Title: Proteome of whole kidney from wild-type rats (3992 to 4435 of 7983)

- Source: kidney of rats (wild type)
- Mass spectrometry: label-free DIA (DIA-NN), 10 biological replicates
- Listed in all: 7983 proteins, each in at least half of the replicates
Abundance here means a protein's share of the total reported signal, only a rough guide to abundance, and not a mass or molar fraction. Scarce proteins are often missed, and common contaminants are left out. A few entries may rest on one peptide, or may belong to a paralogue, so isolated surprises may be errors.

Gene	Description	Amount (ppm)	Found in
Steap2	STEAP2 metalloreductase	15	10/10
Pbxip1	Pre-B-cell leukemia transcription factor-interacting protein 1	15	10/10
Med10	Mediator of RNA polymerase II transcription subunit 10	15	10/10
Smpd2	Sphingomyelin phosphodiesterase 2	15	10/10
Fmod	Fibromodulin	15	10/10
Ccl9	C-C motif chemokine ligand 9	15	10/10
Fndc3a	Fibronectin type III domain containing 3a	15	10/10
Tcn2	Transcobalamin-2	15	10/10
Psd4	PH and SEC7 domain-containing protein 4	15	10/10
Aars2	Alanine--tRNA ligase, mitochondrial	15	10/10
Snrnp40	U5 small nuclear ribonucleoprotein 40 kDa protein	15	10/10
Alg8	Alpha-1,3-glucosyltransferase	15	10/10
Slc9a6	Sodium/hydrogen exchanger 6	15	10/10
Dcaf11	DDB1- and CUL4-associated factor 11	15	10/10
Ap3m2	AP-3 complex subunit mu-2	15	10/10
Map1s	Microtubule-associated protein 1S	15	10/10
Cpsf1	Cleavage and polyadenylation specificity factor subunit 1	15	10/10
Hk2	Hexokinase-2	15	10/10
Gbp2	Guanylate-binding protein 2	15	10/10
Pld4	Phospholipase D family, member 4	15	10/10
Tmem135	Transmembrane protein 135	15	10/10
Zc3h4	Zinc finger CCCH-type containing 4	15	10/10
Tmem115	Transmembrane protein 115	15	10/10
Rps6ka1	Ribosomal protein S6 kinase alpha-1	15	10/10
Dhx30	ATP-dependent RNA helicase DHX30	15	10/10
Myo5a	Unconventional myosin-Va	15	10/10
Poglut3	Protein O-glucosyltransferase 3	15	10/10
Idnk	Probable gluconokinase	15	10/10
Psmb8	Proteasome subunit beta type-8	15	10/10
Fars2	Phenylalanine--tRNA ligase, mitochondrial	15	10/10
Tsnax	Translin-associated protein X	15	10/10
RT1-Ba	Rano class II histocompatibility antigen, B alpha chain	15	10/10
Nck1	NCK adaptor protein 1	15	10/10
Spg21	Maspardin	15	10/10
Hacd2	Very-long-chain (3R)-3-hydroxyacyl-CoA dehydratase	15	10/10
Cd1d	Antigen-presenting glycoprotein CD1d	15	10/10
Trmu	Mitochondrial tRNA-specific 2-thiouridylase 1	15	10/10
Gabarapl1	Gamma-aminobutyric acid receptor-associated protein-like 1	15	10/10
Lin7a	Protein lin-7 homolog A	15	10/10
C10h17orf75	Similar to human chromosome 17 open reading frame 75	15	10/10
Kif1b	Kinesin-like protein KIF1B	15	10/10
Zbtb20		15	10/10
Pgghg	Protein-glucosylgalactosylhydroxylysine glucosidase	15	10/10
Slc5a6	Sodium-dependent multivitamin transporter	15	10/10
Rap1gap	Rap1 GTPase-activating protein	15	10/10
Dctn4	Dynactin subunit 4	15	10/10
Rictor	RPTOR independent companion of MTOR, complex 2	15	10/10
Psme3		15	10/10
Slc25a23	Mitochondrial adenyl nucleotide antiporter SLC25A23	15	10/10
Ate1	Arginyl-tRNA--protein transferase 1	15	10/10
Rab4a	Ras-related protein Rab-4A	15	10/10
Slc51b	SLC51 subunit beta	15	9/10
Dpm3	Dolichol-phosphate mannosyltransferase subunit 3	15	10/10
Ro60	RNA-binding protein RO60	15	10/10
Ckm	Creatine kinase M-type	15	10/10
Gemin5	Gem-associated protein 5	15	10/10
Slc12a6	Solute carrier family 12, member 6	14	10/10
Tmem123	Porimin	14	10/10
Tmem65		14	10/10
Ctps2	CTP synthase 2	14	10/10
Acsl5	Long-chain-fatty-acid--CoA ligase 5	14	10/10
Cdc42ep1	Cdc42 effector protein 1	14	10/10
Rbm42	RNA-binding protein 42	14	10/10
Elac2	Zinc phosphodiesterase ELAC protein 2	14	10/10
Sort1	Sortilin	14	10/10
Nfib	Nuclear factor 1	14	10/10
Luzp1	Leucine zipper protein 1	14	10/10
C9h2orf88	Small membrane A-kinase anchor protein	14	10/10
Nlrp4f	NLR family, pyrin domain containing 4F	14	10/10
Tstd3	Thiosulfate sulfurtransferase like domain containing 3	14	10/10
Sh3bgrl2		14	10/10
Dnajc19		14	10/10
Kif2a	Kinesin-like protein KIF2A	14	10/10
Polb	DNA polymerase beta	14	10/10
Impact	Protein IMPACT	14	10/10
Ptpn13	Tyrosine-protein phosphatase non-receptor type 13	14	10/10
Sf3b4	Splicing factor 3B subunit 4	14	10/10
Slfn5	Schlafen family member 5	14	10/10
Deptor	DEP domain containing MTOR-interacting protein	14	10/10
Tefm	Transcription elongation factor, mitochondrial	14	10/10
Gnpnat1		14	10/10
Slc2a9	Solute carrier family 2 member 9	14	10/10
Bag2		14	10/10
Kifbp	KIF-binding protein	14	10/10
Arhgef10l	Rho guanine nucleotide exchange factor 10 like	14	10/10
Ahctf1	AT hook containing transcription factor 1	14	10/10
Chordc1	Cysteine and histidine-rich domain-containing protein 1	14	10/10
Isg15	Ubiquitin-like protein ISG15	14	10/10
Irs1	Insulin receptor substrate 1	14	10/10
Ttc7b	Tetratricopeptide repeat domain 7B	14	10/10
Prrc2a	Protein PRRC2A	14	10/10
Stxbp5	Syntaxin-binding protein 5	14	10/10
F10	Coagulation factor X	14	10/10
Pon3	Serum paraoxonase/lactonase 3	14	10/10
Sfr1	Swi5-dependent recombination DNA repair protein 1 homolog	14	10/10
Mtmr6	Phosphatidylinositol-3,5-bisphosphate 3-phosphatase MTMR6	14	10/10
Lrrfip1	Leucine-rich repeat flightless-interacting protein 1	14	10/10
Srd5a3	Polyprenal reductase	14	7/10
Tnks1bp1	Tankyrase 1 binding protein 1	14	10/10
Apeg3	Antisense paternally expressed gene 3	14	10/10
Cog6	Conserved oligomeric Golgi complex subunit 6	14	10/10
Vipas39	Spermatogenesis-defective protein 39 homolog	14	10/10
Chm	Rab proteins geranylgeranyltransferase component A 1	14	10/10
Tmem179b	Transmembrane protein 179B	14	10/10
S100a8	Protein S100-A8	14	10/10
Rbm12	RNA-binding protein 12	14	10/10
Adam17	Disintegrin and metalloproteinase domain-containing protein 17	14	10/10
Htatsf1	17S U2 SnRNP complex component HTATSF1	14	10/10
Paxbp1	PAX3 and PAX7 binding protein 1	14	10/10
Nop16	Nucleolar protein 16	14	10/10
Cmip	C-Maf-inducing protein	14	10/10
Slc26a11	Sodium-independent sulfate anion transporter	14	10/10
Clasp2	CLIP-associating protein 2	14	10/10
Efhd1	EF-hand domain family, member D1	14	10/10
Stag2	Cohesin subunit SA	14	10/10
Crtap	Cartilage associated protein	14	10/10
Elmod2	ELMO domain containing 2	14	10/10
Polr1c		14	10/10
Atp2c1	Calcium-transporting ATPase type 2C member 1	14	10/10
Mtif2		14	10/10
Eri3	ERI1 exoribonuclease family member 3	14	10/10
Rae1	mRNA export factor	14	10/10
Rnf126		14	10/10
Col14a1	Collagen alpha-1(XIV) chain	14	10/10
Ddx18	ATP-dependent RNA helicase	14	10/10
Fermt3	FERM domain containing kindlin 3	14	10/10
Vhl	von Hippel-Lindau disease tumor suppressor	14	10/10
Pygm	Alpha-1,4 glucan phosphorylase	14	10/10
Atp6v0d2	V-type proton ATPase subunit d 2	14	10/10
Cdk6	cyclin-dependent kinase	14	10/10
Csnk2a2	Casein kinase II subunit alpha	14	10/10
Reps2	RALBP1 associated Eps domain containing 2	14	10/10
Emp3	Epithelial membrane protein 3	14	10/10
Kif12	Kinesin-like protein	14	10/10
Dnase1	Deoxyribonuclease-1	14	10/10
Ptpn9	Tyrosine-protein phosphatase non-receptor type 9	14	10/10
Dock4	Dedicator of cytokinesis 4	14	10/10
Pir	Pirin	14	10/10
Tmub1	Transmembrane and ubiquitin-like domain-containing protein 1	14	10/10
Zfyve1	Zinc finger FYVE domain-containing protein 1	14	10/10
Shank3	SH3 and multiple ankyrin repeat domains protein 3	14	10/10
Ampd3	AMP deaminase 3	14	10/10
Vcpip1	Deubiquitinating protein VCPIP1	14	10/10
Dennd4c	DENN domain containing 4C	14	10/10
Hmgcs2	Hydroxymethylglutaryl-CoA synthase, mitochondrial	14	10/10
Rbm10	RNA-binding protein 10	14	10/10
Tcaf2		14	10/10
Osbpl11		14	10/10
Nufip2	Nuclear FMR1 interacting protein 2	14	10/10
Sltm	SAFB-like transcription modulator	14	10/10
Ndufaf3	NADH dehydrogenase [ubiquinone] 1 alpha subcomplex assembly factor 3	14	10/10
Mrs2	Magnesium transporter MRS2 homolog, mitochondrial	14	10/10
Scfd2	Sec1 family domain containing 2	14	10/10
Mras	Ras-related protein M-Ras	14	10/10
Bloc1s1	Biogenesis of lysosome-related organelles complex 1 subunit 1	14	10/10
Lss	Lanosterol synthase	14	10/10
Man1a2	alpha-1,2-Mannosidase	14	10/10
Mrpl32	Large ribosomal subunit protein bL32m	14	10/10
Dnlz	DNL-type zinc finger	14	10/10
Kirrel1	Kin of IRRE-like protein 1	14	10/10
Cpa3	Mast cell carboxypeptidase A	14	9/10
Slc16a12	Monocarboxylate transporter 12	14	10/10
Atg7	Ubiquitin-like modifier-activating enzyme ATG7	14	10/10
Rabepk	Rab9 effector protein with kelch motifs	14	10/10
Plxdc2	Plexin domain containing 2	14	10/10
Mrps24	Mitochondrial ribosomal protein S24	14	10/10
Meaf6	Chromatin modification-related protein MEAF6	14	10/10
Prpf4	U4/U6 small nuclear ribonucleoprotein Prp4	14	10/10
Ppil3	Peptidyl-prolyl cis-trans isomerase-like 3	14	10/10
Nup205	Nucleoporin 205	14	10/10
Yipf4	Protein YIPF4	14	10/10
Paxx	PAXX, non-homologous end joining factor	14	10/10
Engase	mannosyl-glycoprotein endo-beta-N-acetylglucosaminidase	14	10/10
Ankmy2	Ankyrin repeat and MYND domain-containing protein 2	14	10/10
Mkrn2	E3 ubiquitin-protein ligase makorin-2	14	10/10
P83121	Urinary protein 3	14	10/10
Tnpo2	Transportin 2	14	10/10
Lxn	Latexin	14	10/10
Emd	Emerin	14	10/10
Anks1a	Ankyrin repeat and SAM domain-containing protein 1A	14	10/10
Mtmr9		14	10/10
Mapk9	Mitogen-activated protein kinase 9	14	10/10
Fut11	GDP-fucose protein O-fucosyltransferase 4	14	10/10
Crot	Peroxisomal carnitine O-octanoyltransferase	14	10/10
C7		14	10/10
Hpn	Serine protease hepsin	14	10/10
Ylpm1	YLP motif-containing protein 1	14	10/10
Pikfyve	1-phosphatidylinositol 3-phosphate 5-kinase	14	10/10
Homer1	Homer protein homolog 1	14	10/10
Elp2	Elongator complex protein 2	14	10/10
Slc49a4	Solute carrier family 49 member 4	14	10/10
Fastkd2	FAST kinase domain-containing protein 2, mitochondrial	14	10/10
Snrnp35	U11/U12 small nuclear ribonucleoprotein 35 kDa protein	14	10/10
Magi1	Membrane-associated guanylate kinase, WW and PDZ domain-containing protein 1	14	10/10
Fras1	Fraser extracellular matrix complex subunit 1	14	10/10
Pacs2	Phosphofurin acidic cluster sorting protein 2	14	10/10
Sowahc		14	10/10
Mocs2	Molybdopterin synthase catalytic subunit	14	10/10
Sharpin	Sharpin	14	10/10
Aamp	Angio-associated, migratory cell protein	14	10/10
Zfpl1	Zinc finger protein-like 1	14	10/10
Top3b	DNA topoisomerase	14	10/10
Rhoc	Ras homolog gene family, member C	14	10/10
Cpt1b	Carnitine O-palmitoyltransferase 1, muscle isoform	14	10/10
Vps16		14	10/10
Stk3	Serine/threonine-protein kinase 3	13	10/10
Pofut1	GDP-fucose protein O-fucosyltransferase 1	13	10/10
Pqbp1	Polyglutamine-binding protein 1	13	10/10
AABR07026291.1	Ac1288	13	10/10
Gtf2b	Transcription initiation factor IIB	13	10/10
Arhgef18	Rho/Rac guanine nucleotide exchange factor 18	13	10/10
F3	Tissue factor	13	10/10
Fez2	Fasciculation and elongation protein zeta-2	13	10/10
Mturn	Maturin	13	10/10
Ano10	Anoctamin	13	10/10
Smarca4	SWI/SNF-related matrix-associated actin-dependent regulator of chromatin subfamily A member 4	13	10/10
Ubqln4	Ubiquilin-4	13	10/10
Arhgef1	Rho guanine nucleotide exchange factor 1	13	10/10
Parp12	Protein mono-ADP-ribosyltransferase PARP12	13	10/10
Dip2a	Disco-interacting protein 2 homolog A	13	10/10
Snx15	Sorting nexin-15	13	10/10
Lsm1	U6 snRNA-associated Sm-like protein LSm1	13	10/10
LOC100911713		13	10/10
Prkar2b	cAMP-dependent protein kinase type II-beta regulatory subunit	13	10/10
Nup37	Nucleoporin Nup37	13	10/10
Chrdl2	Chordin-like 2	13	9/10
Lgals9	Galectin-9	13	10/10
Mtrex	Exosome RNA helicase MTR4	13	10/10
Nphs1	Nephrin	13	10/10
Rad50	DNA repair protein RAD50	13	10/10
Zpr1	Zinc finger protein ZPR1	13	10/10
Tbc1d23	TBC1 domain family member 23	13	10/10
A0A0G2K811		13	10/10
Kcnj10	ATP-sensitive inward rectifier potassium channel 10	13	10/10
Clec3b		13	10/10
Ubr2	E3 ubiquitin-protein ligase	13	10/10
Supt6h	Transcription elongation factor SPT6	13	10/10
Acot12	Acetyl-coenzyme A thioesterase	13	10/10
Vwa5al1	von Willebrand factor A domain-containing protein 5A	13	10/10
Sipa1l1	Signal-induced proliferation-associated 1-like protein 1	13	10/10
Cdc26	Anaphase-promoting complex subunit CDC26	13	10/10
Slc6a13	Sodium- and chloride-dependent GABA transporter 2	13	10/10
Rasa2	Ras GTPase-activating protein 2	13	10/10
Ncoa5	Nuclear receptor coactivator 5	13	10/10
Tp53bp1	TP53-binding protein 1	13	10/10
Tnc	Tenascin	13	10/10
Brd2	Bromodomain-containing protein 2	13	10/10
LOC100174910		13	10/10
Tmem201	Transmembrane protein 201	13	10/10
Pex13	Peroxisomal membrane protein PEX13	13	10/10
Tmem236	Transmembrane protein 236	13	9/10
Plin1	Perilipin-1	13	10/10
Htra1	Serine protease HTRA1	13	10/10
Scaf4	SR-related and CTD-associated factor 4	13	10/10
Sp1	Transcription factor Sp1	13	10/10
Gatad2b	GATA zinc finger domain containing 2B	13	10/10
Selenom	Selenoprotein M	13	10/10
Rab13	Ras-related protein Rab-13	13	10/10
Nckap1l	NCK associated protein 1 like	13	10/10
Brd4	Bromodomain containing 4	13	10/10
Atxn7l3b		13	10/10
Trappc9	Trafficking protein particle complex subunit 9	13	10/10
Arhgap24	Rho GTPase-activating protein 24	13	10/10
Gpat3	Glycerol-3-phosphate acyltransferase 3	13	10/10
Hddc3	Guanosine-3',5'-bis(diphosphate) 3'-pyrophosphohydrolase MESH1	13	10/10
Hspa13	Heat shock 70 kDa protein 13	13	10/10
Cul4b	Cullin-4B	13	10/10
Naa30	N-alpha-acetyltransferase 30	13	10/10
Lpxn	Leupaxin	13	10/10
Slmap	Sarcolemmal membrane-associated protein	13	10/10
Stat6	Signal transducer and activator of transcription	13	10/10
Sphk1	Sphingosine kinase 1	13	10/10
F1LTS8		13	10/10
Amph	Amphiphysin	13	10/10
Eif2b4	Translation initiation factor eIF2B subunit delta	13	10/10
Coro2b	Coronin	13	10/10
Polr2e	DNA-directed RNA polymerases I, II, and III subunit RPABC1	13	10/10
Ntmt1	N-terminal Xaa-Pro-Lys N-methyltransferase 1	13	10/10
Ube3c	Ubiquitin-protein ligase E3C	13	10/10
Cldn2	Claudin	13	10/10
Ttc9c	Tetratricopeptide repeat protein 9C	13	10/10
Lipa	Lysosomal acid lipase/cholesteryl ester hydrolase	13	10/10
Rmc1	Regulator of MON1-CCZ1 complex	13	10/10
Rnf213	Ring finger protein 213	13	10/10
Abhd17c	Alpha/beta hydrolase domain-containing protein 17C	13	10/10
Psmg1	Proteasome assembly chaperone 1	13	10/10
Pum1	Pumilio homolog 1	13	10/10
Nanp	N-acylneuraminate-9-phosphatase	13	10/10
Sec14l3	SEC14-like protein 3	13	6/10
Wdr82	WD repeat-containing protein 82	13	10/10
Qrich1	Glutamine-rich 1	13	10/10
Amfr	E3 ubiquitin-protein ligase AMFR	13	10/10
Ube2q1	E2 ubiquitin-conjugating enzyme	13	10/10
Nrbp1	Nuclear receptor-binding protein	13	10/10
Pnkp	Polynucleotide kinase 3'-phosphatase	13	10/10
Coq8b	Atypical kinase COQ8B, mitochondrial	13	10/10
Nr3c1	Glucocorticoid receptor	13	10/10
Tax1bp1	Tax1-binding protein 1 homolog	13	10/10
Pum3	Pumilio homolog 3	13	10/10
Ythdf1	YTH domain-containing family protein	13	10/10
Chmp2a		13	10/10
Rbbp5	Retinoblastoma-binding protein 5	13	10/10
Zfr	Zinc finger RNA-binding protein	13	10/10
Arhgap26	Rho GTPase-activating protein 26	13	10/10
Arhgap5	Rho GTPase-activating protein 5	13	10/10
P08932	T-kininogen 2	13	10/10
Bltp3a	Bridge-like lipid transfer protein family member 3A	13	10/10
Dnajc2	DnaJ homolog subfamily C member 2	13	10/10
Luc7l3	Luc7-like protein	13	10/10
Smtn	Smoothelin	13	10/10
Camsap3	Calmodulin regulated spectrin-associated protein family, member 3	13	10/10
Rdh10	Retinol dehydrogenase 10	13	10/10
Pex26		13	10/10
Pgap1	GPI inositol-deacylase	13	10/10
Nek7	Serine/threonine-protein kinase Nek7	13	10/10
Wdr33	WD repeat domain 33	13	10/10
Pdgfrb	Platelet-derived growth factor receptor beta	13	10/10
Ciao2a		13	10/10
Slc19a1	Reduced folate transporter	13	10/10
Zhx2	Zinc fingers and homeoboxes protein 2	13	10/10
Vps52	Vacuolar protein sorting-associated protein 52 homolog	13	10/10
Gng11	Guanine nucleotide-binding protein G(I)/G(S)/G(O) subunit gamma-11	13	10/10
Rilpl1	RILP-like protein 1	13	10/10
Sarg	Specifically androgen-regulated gene protein	13	10/10
Golga3	Golgin A3	13	10/10
Trappc2b	Trafficking protein particle complex subunit 2B	13	10/10
Aida	Axin interactor, dorsalization-associated protein	13	10/10
Hnf4a	Hepatocyte nuclear factor 4-alpha	13	10/10
Polr2g	DNA-directed RNA polymerase II subunit RPB7	13	10/10
Fbxo7	F-box only protein 7	13	10/10
Xrn1	5'-3' exoribonuclease 1	13	10/10
A0A0G2JXG5		13	10/10
Plscr1	Phospholipid scramblase 1	13	10/10
Plod3	Multifunctional procollagen lysine hydroxylase and glycosyltransferase LH3	13	10/10
Mbd2	Methyl-CpG binding domain protein 2	13	10/10
Atp9a	Phospholipid-transporting ATPase	13	10/10
Ppfia3	Liprin-alpha-3	13	10/10
Frem2	FRAS1 related extracellular matrix 2	13	10/10
Glrx2	Glutaredoxin-2, mitochondrial	13	10/10
Dcun1d4	DCN1-like protein	13	10/10
Nsun2	tRNA (cytosine(34)-C(5))-methyltransferase	13	10/10
Cyp20a1	Cytochrome P450 20A1	13	10/10
Cnot2	CCR4-NOT transcription complex, subunit 2	13	10/10
Tmem134	Transmembrane protein 134	13	10/10
Mrpl19	Large ribosomal subunit protein bL19m	13	10/10
A0A0G2K4Y2		13	9/10
Vmp1	Vacuole membrane protein 1	13	10/10
Ciao2b	Cytosolic iron-sulfur assembly component 2B	13	10/10
Ankrd44	Ankyrin repeat domain 44	13	10/10
Scaf8	SR-related and CTD-associated factor 8	13	10/10
Bmp2	Bone morphogenetic protein 2	13	10/10
Cdc42se1	CDC42 small effector protein 1	13	10/10
Ace	Angiotensin-converting enzyme	13	10/10
Gramd1b	GRAM domain containing 1B	13	10/10
Ltbp1	Latent-transforming growth factor beta-binding protein 1	13	10/10
Ythdc2		13	10/10
Nubpl	Iron-sulfur cluster transfer protein NUBPL	13	10/10
Lmf2	Lipase maturation factor 2	13	10/10
Wdr45	WD repeat domain phosphoinositide-interacting protein 4	12	10/10
Dlgap4	Disks large-associated protein 4	12	10/10
Romo1	Reactive oxygen species modulator 1	12	10/10
Alg5		12	10/10
Urad	2-oxo-4-hydroxy-4-carboxy-5-ureidoimidazoline decarboxylase	12	10/10
Fam50a	Family with sequence similarity 50, member A	12	10/10
Rab32		12	10/10
Thoc6	THO complex subunit 6 homolog	12	10/10
Bak1		12	10/10
Fcsk	Fucose kinase	12	10/10
Adck2	NADH:ubiquinone oxidoreductase subunit B2	12	10/10
Enah	Protein enabled homolog	12	10/10
Galnt3		12	10/10
Ppp4c	Serine/threonine-protein phosphatase 4 catalytic subunit	12	10/10
Tbc1d10b	TBC1 domain family, member 10b	12	10/10
Ube2f	NEDD8-conjugating enzyme UBE2F	12	10/10
Ogfod3	2-oxoglutarate and iron-dependent oxygenase domain-containing protein 3	12	10/10
Dph6	Diphthine--ammonia ligase	12	10/10
Rab4b	Ras-related protein Rab-4B	12	10/10
Zhx3	Zinc fingers and homeoboxes protein 3	12	10/10
Ogdhl	2-oxoglutarate dehydrogenase-like, mitochondrial	12	10/10
Atg16l1	Autophagy-related protein 16-1	12	10/10
Elmo2	Engulfment and cell motility 2	12	10/10
Baiap2l1	BAR/IMD domain-containing adapter protein 2-like 1	12	10/10
Tp53bp2	Tumor protein p53 binding protein, 2	12	10/10
Erlec1	Endoplasmic reticulum lectin	12	10/10
Ltn1	E3 ubiquitin-protein ligase listerin	12	10/10
Cyp4a10	Cytochrome P450 4A10	12	10/10
Bcr	Breakpoint cluster region protein	12	10/10
Ddx3y	RNA helicase	12	10/10
Oxld1	Oxidoreductase-like domain containing 1	12	10/10
Pfkfb4	6-phosphofructo-2-kinase/fructose-2,6-bisphosphatase 4	12	10/10
Gapdhl10	Glyceraldehyde-3-phosphate dehydrogenase	12	10/10
Slc35b2		12	10/10
Aspn		12	10/10
Shroom4	Shroom family member 4	12	10/10
Ntn3	Netrin-3	12	9/10
Rftn1	Raftlin lipid raft linker 1	12	10/10
Uchl1	Ubiquitin carboxyl-terminal hydrolase isozyme L1	12	10/10
Gys1	Glycogen [starch] synthase, muscle	12	10/10
Bnip1	Vesicle transport protein SEC20	12	10/10
Ubxn6	UBX domain protein 6	12	10/10
Fto	Alpha-ketoglutarate-dependent dioxygenase FTO	12	10/10
Grb7	Growth factor receptor-bound protein 7	12	10/10
Tnpo3	Transportin 3	12	10/10
Bcl2l14	Apoptosis facilitator Bcl-2-like protein 14	12	10/10
Lgals3bp	Galectin-3-binding protein	12	10/10
Emc6	ER membrane protein complex subunit 6	12	10/10
Clic2	Chloride intracellular channel protein 2	12	10/10
Mxra8	Matrix remodeling-associated protein 8	12	10/10
Plcd1	1-phosphatidylinositol 4,5-bisphosphate phosphodiesterase delta-1	12	10/10
Tbl2		12	10/10
LOC100361907		12	10/10
Polr2b	DNA-directed RNA polymerase subunit beta	12	10/10
Kdm4b	Lysine-specific demethylase 4B	12	8/10
Lipt1	Lipoyl amidotransferase LIPT1, mitochondrial	12	10/10
Ppp1r12c	Protein phosphatase 1 regulatory subunit	12	10/10
Clec2d11	C-type lectin domain family 2 member D11	12	10/10
Pld1	Phospholipase D1	12	10/10
Pou2f3	POU domain, class 2, transcription factor 3	12	10/10
Ttc19	Tetratricopeptide repeat protein 19, mitochondrial	12	10/10
2510039O18Rikl	RIKEN cDNA 2510039O18 gene like	12	10/10
Plbd1	Phospholipase B-like 1	12	10/10
Sil1	Nucleotide exchange factor SIL1	12	10/10
Sbspon	Somatomedin B and thrombospondin, type 1 domain containing	12	10/10
Wdr5	WD repeat-containing protein 5	12	10/10
Dhrs3		12	10/10
Xxylt1	Xyloside xylosyltransferase 1	12	10/10
Slc17a5	Sialin	12	10/10
Ndrg3	Protein NDRG3	12	10/10
Mtif3	Translation initiation factor IF-3, mitochondrial	12	10/10
Eif2b2	Translation initiation factor eIF2B subunit beta	12	10/10
Sema4d	Semaphorin 4D	12	10/10
Wfs1	Wolframin ER transmembrane glycoprotein	12	10/10
Tfrc	Transferrin receptor protein 1	12	10/10
Mcoln1	Mucolipin TRP cation channel 1	12	10/10
Mfap4	Microfibril associated protein 4	12	10/10
Ltbp4	Latent-transforming growth factor beta-binding protein 4	12	10/10
Rell1	RELT-like 1	12	10/10
Miga2	Mitoguardin 2	12	10/10
Pbdc1	Polysaccharide biosynthesis domain containing 1	12	10/10
Tmem177	Transmembrane protein 177	12	10/10
Edc3	Enhancer of mRNA-decapping protein 3	12	10/10
Ppp1r8		12	10/10
Acot7	Cytosolic acyl coenzyme A thioester hydrolase	12	10/10
Smarcb1	SWI/SNF-related matrix-associated actin-dependent regulator of chromatin subfamily B member 1	12	10/10